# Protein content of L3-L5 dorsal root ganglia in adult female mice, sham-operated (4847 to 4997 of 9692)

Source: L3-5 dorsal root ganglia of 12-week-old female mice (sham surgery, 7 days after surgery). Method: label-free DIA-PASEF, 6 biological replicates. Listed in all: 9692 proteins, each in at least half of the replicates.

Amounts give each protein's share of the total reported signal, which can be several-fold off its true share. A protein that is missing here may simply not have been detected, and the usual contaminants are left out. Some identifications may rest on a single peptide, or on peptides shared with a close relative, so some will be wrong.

| Rank | Symbol | Accession | Name | Amount (ppm) | Detected in |
| --- | --- | --- | --- | --- | --- |
| 4847 | Mios | Q8VE19 | GATOR2 complex protein MIOS | 28 | 6/6 |
| 4848 | Sil1 | Q9EPK6 | Nucleotide exchange factor SIL1 | 28 | 6/6 |
| 4849 | Slc43a3 | A2AVZ9 | Equilibrative nucleobase transporter 1 | 28 | 6/6 |
| 4850 | Rbm28 | Q8CGC6 | RNA-binding protein 28 | 28 | 6/6 |
| 4851 | Slc25a32 | Q8BMG8 | Solute carrier family 25 member 32 | 28 | 6/6 |
| 4852 | Tgfbrap1 | Q3UR70 | Transforming growth factor-beta receptor-associated protein 1 | 28 | 6/6 |
| 4853 | Mrpl1 | Q99N96 | Large ribosomal subunit protein uL1m | 28 | 6/6 |
| 4854 | Casq1 | O09165 | Calsequestrin-1 | 28 | 5/6 |
| 4855 | Gbp6 | A0A0G2JDV3 | Guanylate-binding protein 6 | 28 | 6/6 |
| 4856 | mt-Nd3 | P03899 | NADH-ubiquinone oxidoreductase chain 3 | 28 | 6/6 |
| 4857 | Mga | A2AWL7 | MAX gene-associated protein | 28 | 5/6 |
| 4858 | Kcmf1 | Q80UY2 | E3 ubiquitin-protein ligase KCMF1 | 28 | 6/6 |
| 4859 | Mical3 | Q8CJ19 | [F-actin]-monooxygenase MICAL3 | 28 | 6/6 |
| 4860 | Lgalsl | Q8VED9 | Galectin-related protein | 28 | 6/6 |
| 4861 | Cfap418 | Q3UJP5 | Cilia- and flagella-associated protein 418 | 28 | 6/6 |
| 4862 | Clptm1l | Q8BXA5 | Lipid scramblase CLPTM1L | 28 | 6/6 |
| 4863 | Map3k20 | Q9ESL4 | Mitogen-activated protein kinase kinase kinase 20 | 28 | 6/6 |
| 4864 | Clcc1 | Q99LI2 | Chloride channel CLIC-like protein 1 | 28 | 6/6 |
| 4865 | Vps8 | Q0P5W1 | Vacuolar protein sorting-associated protein 8 homolog | 28 | 6/6 |
| 4866 | Nvl | Q9DBY8 | Nuclear valosin-containing protein-like | 28 | 6/6 |
| 4867 | Hmox1 | P14901 | Heme oxygenase 1 | 28 | 6/6 |
| 4868 | Ccdc136 | Q3TVA9 | Coiled-coil domain-containing protein 136 | 28 | 6/6 |
| 4869 | C1qtnf3 | Q9ES30 | Complement C1q tumor necrosis factor-related protein 3 | 28 | 4/6 |
| 4870 | Slc33a1 | Q99J27 | Acetyl-coenzyme A transporter 1 | 28 | 6/6 |
| 4871 | Gid8 | Q9D7M1 | Glucose-induced degradation protein 8 homolog | 28 | 6/6 |
| 4872 | Strn4 | P58404 | Striatin-4 | 28 | 6/6 |
| 4873 | Prkab1 | Q9R078 | 5'-AMP-activated protein kinase subunit beta-1 | 28 | 6/6 |
| 4874 | Rps6ka4 | Q9Z2B9 | Ribosomal protein S6 kinase alpha-4 | 28 | 6/6 |
| 4875 | Slc41a3 | Q921R8 | Solute carrier family 41 member 3 | 28 | 6/6 |
| 4876 | Slc47a1 | Q8K0H1 | Multidrug and toxin extrusion protein 1 | 28 | 6/6 |
| 4877 | Zdhhc3 | Q8R173 | Palmitoyltransferase ZDHHC3 | 28 | 6/6 |
| 4878 | Man2b2 | O54782 | Epididymis-specific alpha-mannosidase | 28 | 6/6 |
| 4879 | Osbpl2 | Q8BX94 | Oxysterol-binding protein-related protein 2 | 27 | 6/6 |
| 4880 | Fan1 | Q69ZT1 | Fanconi-associated nuclease 1 | 27 | 5/6 |
| 4881 | Custos | Q3UY34 | Protein CUSTOS | 27 | 6/6 |
| 4882 | Rabep2 | Q91WG2 | Rab GTPase-binding effector protein 2 | 27 | 6/6 |
| 4883 | Scaf4/Scaf8 | Q7TSH6 | SR-related and CTD-associated factor 4 | 27 | 6/6 |
| 4884 | Pfdn5 | Q9WU28 | Prefoldin subunit 5 | 27 | 6/6 |
| 4885 | Arhgap44 | Q5SSM3 | Rho GTPase-activating protein 44 | 27 | 6/6 |
| 4886 | Dcaf5 | Q80T85 | DDB1- and CUL4-associated factor 5 | 27 | 6/6 |
| 4887 | Acy3 | Q91XE4 | N-acyl-aromatic-L-amino acid amidohydrolase (carboxylate-forming) | 27 | 6/6 |
| 4888 | Ogfr | Q99PG2 | Opioid growth factor receptor | 27 | 6/6 |
| 4889 | Ccs | Q9WU84 | Copper chaperone for superoxide dismutase | 27 | 6/6 |
| 4890 | Wdr33 | Q8K4P0 | pre-mRNA 3' end processing protein WDR33 | 27 | 6/6 |
| 4891 | Slc25a35 | Q5SWT3 | Solute carrier family 25 member 35 | 27 | 6/6 |
| 4892 | Rpap3 | Q9D706 | RNA polymerase II-associated protein 3 | 27 | 6/6 |
| 4893 | Prpf38a | Q4FK66 | Pre-mRNA-splicing factor 38A | 27 | 6/6 |
| 4894 | Vrk1 | Q80X41 | Serine/threonine-protein kinase VRK1 | 27 | 6/6 |
| 4895 | Mkln1 | O89050 | Muskelin | 27 | 6/6 |
| 4896 | Ctdnep1 | Q3TP92 | CTD nuclear envelope phosphatase 1 | 27 | 6/6 |
| 4897 | Lgi2 | Q8K4Z0 | Leucine-rich repeat LGI family member 2 | 27 | 6/6 |
| 4898 | Prkd1 | Q62101 | Serine/threonine-protein kinase D1 | 27 | 6/6 |
| 4899 | Tbc1d23 | Q8K0F1 | TBC1 domain family member 23 | 27 | 6/6 |
| 4900 | Arhgap28 | Q8BN58 | Rho GTPase-activating protein 28 | 27 | 6/6 |
| 4901 | Ankrd13d | Q6PD24 | Ankyrin repeat domain-containing protein 13D | 27 | 6/6 |
| 4902 | Ubxn7 | Q6P5G6 | UBX domain-containing protein 7 | 27 | 6/6 |
| 4903 | Rab33a | P97950 | Ras-related protein Rab-33A | 27 | 6/6 |
| 4904 | Ptp4a2 | O70274 | Protein tyrosine phosphatase type IVA 2 | 27 | 6/6 |
| 4905 | Hace1 | Q3U0D9 | E3 ubiquitin-protein ligase HACE1 | 27 | 6/6 |
| 4906 | Irf2bpl | Q8K3X4 | Probable E3 ubiquitin-protein ligase IRF2BPL | 27 | 6/6 |
| 4907 | Ndfip2 | Q91ZP6 | NEDD4 family-interacting protein 2 | 27 | 6/6 |
| 4908 | Mipep | A6H611 | Mitochondrial intermediate peptidase | 27 | 6/6 |
| 4909 | Nkiras1 | Q8CEC5 | NF-kappa-B inhibitor-interacting Ras-like protein 1 | 27 | 6/6 |
| 4910 | Gprasp2 | Q8BUY8 | G-protein coupled receptor-associated sorting protein 2 | 27 | 6/6 |
| 4911 | Ophn1 | Q99J31 | Oligophrenin-1 | 27 | 6/6 |
| 4912 | Pfkfb1/Pfkfb2/Pfkfb4 | P70266 | 6-phosphofructo-2-kinase/fructose-2,6-bisphosphatase 1 | 27 | 6/6 |
| 4913 | Thg1l | Q9CY52 | Probable tRNA(His) guanylyltransferase | 27 | 6/6 |
| 4914 | Tspan7 | Q62283 | Tetraspanin-7 | 27 | 6/6 |
| 4915 | Mrpl54 | Q9CPW3 | Large ribosomal subunit protein mL54 | 27 | 6/6 |
| 4916 | Rbp4 | Q00724 | Retinol-binding protein 4 | 27 | 6/6 |
| 4917 | Adam11 | Q9R1V4 | Disintegrin and metalloproteinase domain-containing protein 11 | 27 | 6/6 |
| 4918 | Hmgcr | Q01237 | 3-hydroxy-3-methylglutaryl-coenzyme A reductase | 27 | 6/6 |
| 4919 | Gspt2 | Q149F3 | Eukaryotic peptide chain release factor GTP-binding subunit ERF3B | 27 | 6/6 |
| 4920 | Atg5 | Q99J83 | Autophagy protein 5 | 27 | 6/6 |
| 4921 | Ephb3 | P54754 | Ephrin type-B receptor 3 | 27 | 6/6 |
| 4922 | Nat10 | Q8K224 | RNA cytidine acetyltransferase | 27 | 6/6 |
| 4923 | Mgat2 | Q921V5 | Alpha-1,6-mannosyl-glycoprotein 2-beta-N-acetylglucosaminyltransferase | 27 | 6/6 |
| 4924 | Cytip/Snx27 | Q91VY6 | Cytohesin-interacting protein | 27 | 6/6 |
| 4925 | Dcaf6 | Q9DC22 | DDB1- and CUL4-associated factor 6 | 27 | 6/6 |
| 4926 | Dars2 | Q8BIP0 | Aspartate--tRNA ligase, mitochondrial | 27 | 6/6 |
| 4927 | Creb1 | Q01147 | Cyclic AMP-responsive element-binding protein 1 | 27 | 6/6 |
| 4928 | Serpine2 | Q07235 | Glia-derived nexin | 27 | 6/6 |
| 4929 | Prrt2 | E9PUL5 | Proline-rich transmembrane protein 2 | 27 | 6/6 |
| 4930 | Bet1 | O35623 | BET1 homolog | 27 | 6/6 |
| 4931 | Rit2 | P70425 | GTP-binding protein Rit2 | 27 | 6/6 |
| 4932 | Tgs1 | Q923W1 | Trimethylguanosine synthase | 27 | 6/6 |
| 4933 | Coq6 | Q8R1S0 | Ubiquinone biosynthesis monooxygenase COQ6, mitochondrial | 27 | 6/6 |
| 4934 | Mbd2 | Q9Z2E1 | Methyl-CpG-binding domain protein 2 | 27 | 6/6 |
| 4935 | Pum2 | Q80U58 | Pumilio homolog 2 | 27 | 6/6 |
| 4936 | Ggps1 | Q9WTN0 | Geranylgeranyl pyrophosphate synthase | 27 | 6/6 |
| 4937 | Riok3 | Q9DBU3 | Serine/threonine-protein kinase RIO3 | 27 | 6/6 |
| 4938 | Tex10 | Q3URQ0 | Testis-expressed protein 10 | 27 | 6/6 |
| 4939 | Cd74 | P04441 | H-2 class II histocompatibility antigen gamma chain | 27 | 6/6 |
| 4940 | Stambpl1 | Q76N33 | AMSH-like protease | 27 | 6/6 |
| 4941 | Dclre1a | Q9JIC3 | DNA cross-link repair 1A protein | 27 | 4/6 |
| 4942 | Anapc5 | Q8BTZ4 | Anaphase-promoting complex subunit 5 | 27 | 6/6 |
| 4943 | Herc2 | Q4U2R1 | E3 ubiquitin-protein ligase HERC2 | 27 | 6/6 |
| 4944 | Abca1 | P41233 | Phospholipid-transporting ATPase ABCA1 | 27 | 6/6 |
| 4945 | Ctss | O70370 | Cathepsin S | 27 | 6/6 |
| 4946 | Wdr18 | Q4VBE8 | WD repeat-containing protein 18 | 27 | 6/6 |
| 4947 | Rnf41 | Q8BH75 | E3 ubiquitin-protein ligase NRDP1 | 27 | 6/6 |
| 4948 | Camp | P51437 | Cathelicidin antimicrobial peptide | 27 | 6/6 |
| 4949 | Grid1 | Q61627 | Glutamate receptor ionotropic, delta-1 | 27 | 6/6 |
| 4950 | Sox10 | Q04888 | Transcription factor SOX-10 | 27 | 6/6 |
| 4951 | Tbc1d10b | Q8BHL3 | TBC1 domain family member 10B | 27 | 6/6 |
| 4952 | Otud7b | B2RUR8 | OTU domain-containing protein 7B | 27 | 6/6 |
| 4953 | Tram1 | Q91V04 | Translocating chain-associated membrane protein 1 | 27 | 6/6 |
| 4954 | Mrpl27 | Q99N92 | Large ribosomal subunit protein bL27m | 27 | 6/6 |
| 4955 | Mindy2 | Q6PDI6 | Ubiquitin carboxyl-terminal hydrolase MINDY-2 | 27 | 6/6 |
| 4956 | Coq7 | P97478 | NADPH-dependent 3-demethoxyubiquinone 3-hydroxylase, mitochondrial | 27 | 6/6 |
| 4957 | Mad2l1bp | Q9DCX1 | MAD2L1-binding protein | 27 | 6/6 |
| 4958 | Msh6 | P54276 | DNA mismatch repair protein Msh6 | 27 | 6/6 |
| 4959 | Gtf2f2 | Q8R0A0 | General transcription factor IIF subunit 2 | 27 | 6/6 |
| 4960 | Pofut2 | Q8VHI3 | GDP-fucose protein O-fucosyltransferase 2 | 27 | 6/6 |
| 4961 | Sdc3 | Q64519 | Syndecan-3 | 27 | 6/6 |
| 4962 | Znf428 | Q8C1M2 | Zinc finger protein 428 | 27 | 6/6 |
| 4963 | Nop16 | Q9CPT5 | Nucleolar protein 16 | 27 | 6/6 |
| 4964 | Tac1 | P41539 | Protachykinin-1 | 27 | 6/6 |
| 4965 | Mov10 | P23249 | Putative helicase MOV-10 | 27 | 6/6 |
| 4966 | Hacl1 | Q9QXE0 | 2-hydroxyacyl-CoA lyase 1 | 27 | 6/6 |
| 4967 | Pqbp1 | Q91VJ5 | Polyglutamine-binding protein 1 | 27 | 6/6 |
| 4968 | Hmbs | P22907 | Porphobilinogen deaminase | 27 | 6/6 |
| 4969 | Nars2 | Q8BGV0 | Asparaginyl-tRNA synthetase | 27 | 6/6 |
| 4970 | Afg1l | Q3V384 | AFG1-like ATPase | 27 | 6/6 |
| 4971 | Nfatc1 | O88942 | Nuclear factor of activated T-cells, cytoplasmic 1 | 27 | 6/6 |
| 4972 | Gnpnat1 | Q9JK38 | Glucosamine 6-phosphate N-acetyltransferase | 27 | 6/6 |
| 4973 | Zfyve26 | Q5DU37 | Zinc finger FYVE domain-containing protein 26 | 27 | 6/6 |
| 4974 | Sympk | Q80X82 | Symplekin | 26 | 6/6 |
| 4975 | Aox3/Aox4/Xdh | G3X982 | Aldehyde oxidase 3 | 26 | 6/6 |
| 4976 | Eml6 | Q5SQM0 | Echinoderm microtubule-associated protein-like 6 | 26 | 3/6 |
| 4977 | Kpna2 | P52293 | Importin subunit alpha-1 | 26 | 6/6 |
| 4978 | Tor2a | Tor2a |  | 26 | 6/6 |
| 4979 | Kcnab1 | P63143 | Voltage-gated potassium channel subunit beta-1 | 26 | 6/6 |
| 4980 | Atg2b | Q80XK6 | Autophagy-related protein 2 homolog B | 26 | 6/6 |
| 4981 | Rmdn2 | Q8BSE0 | Regulator of microtubule dynamics protein 2 | 26 | 6/6 |
| 4982 | Mrps10 | Q80ZK0 | Small ribosomal subunit protein uS10m | 26 | 6/6 |
| 4983 | Stx16 | Q8BVI5 | Syntaxin-16 | 26 | 6/6 |
| 4984 | Selenow | P63300 | Selenoprotein W | 26 | 6/6 |
| 4985 | Sdhaf2 | Q8C6I2 | Succinate dehydrogenase assembly factor 2, mitochondrial | 26 | 6/6 |
| 4986 | Nudt14 | Q9D142 | Uridine diphosphate glucose pyrophosphatase NUDT14 | 26 | 6/6 |
| 4987 | Fer | P70451 | Tyrosine-protein kinase Fer | 26 | 6/6 |
| 4988 | Efr3b | Q6ZQ18 | Protein EFR3 homolog B | 26 | 6/6 |
| 4989 | Kif16b | B1AVY7 | Kinesin-like protein KIF16B | 26 | 6/6 |
| 4990 | Sumf2 | Q8BPG6 | Inactive C-alpha-formylglycine-generating enzyme 2 | 26 | 6/6 |
| 4991 | Tubg1/Tubg2 | P83887 | Tubulin gamma-1 chain | 26 | 6/6 |
| 4992 | Galnt5 | Q8C102 | Polypeptide N-acetylgalactosaminyltransferase 5 | 26 | 6/6 |
| 4993 | Ripor1 | Q68FE6 | Rho family-interacting cell polarization regulator 1 | 26 | 6/6 |
| 4994 | Gas2l1 | Q8JZP9 | GAS2-like protein 1 | 26 | 6/6 |
| 4995 | Mcat | Q8R3F5 | Malonyl-CoA-acyl carrier protein transacylase, mitochondrial | 26 | 6/6 |
| 4996 | Fam120b | Q6RI63 | Constitutive coactivator of peroxisome proliferator-activated receptor gamma | 26 | 6/6 |
| 4997 | Gsdme | Q9Z2D3 | Gasdermin-E | 26 | 6/6 |